**Bos taurus Aldehyde oxidase 1 (AOX1)**

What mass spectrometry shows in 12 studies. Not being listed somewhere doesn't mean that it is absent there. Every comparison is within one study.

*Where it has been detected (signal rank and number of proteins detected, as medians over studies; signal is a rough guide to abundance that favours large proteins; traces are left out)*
  liver	rank 31 of 720 (1 study)
  foodcrust	rank 55 of 230 (1 study)
  kidney	rank 320 of 5200 (1 study)
  rumen wall	rank 160 of 560 (1 study)
  arcuate nucleus	rank 520 of 4300 (1 study)
  submandibular gland	rank 540 of 3100 (1 study)
  corpus luteum	rank 720 of 1700 (1 study)
  rumen epithelium	rank 1200 of 3000 (1 study)
  myoblasts	rank 1700 of 4800 (1 study)
  granulosa cells	rank 1600 of 4100 (1 study)
  anterior pituitary	rank 2100 of 3800 (1 study)

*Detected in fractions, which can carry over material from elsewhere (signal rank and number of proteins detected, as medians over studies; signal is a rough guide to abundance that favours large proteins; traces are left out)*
  liver, membranes	rank 77 of 1000 (1 study)
  oviduct, decellularized extracellular matrix	rank 740 of 2500 (1 study)

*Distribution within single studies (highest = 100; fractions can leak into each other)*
  oviduct decellularized extracellular matrix 100, endometrium decellularized extracellular matrix 55, ovarian medulla decellularized extracellular matrix 40

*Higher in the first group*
  primary bovine myoblast lines derived from skeletal muscle and expanded in culture; conventional differentiation medium vs undifferentiated myoblasts in myoblast medium: 2.8-fold (n=2)

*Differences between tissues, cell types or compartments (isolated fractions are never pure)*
  Bos taurus decellularized extracellular matrix; endometrium vs oviduct: 1.6-fold lower (n=10)
  Bos taurus decellularized extracellular matrix; ovarian cortex vs ovarian medulla: 1.8-fold lower (n=10)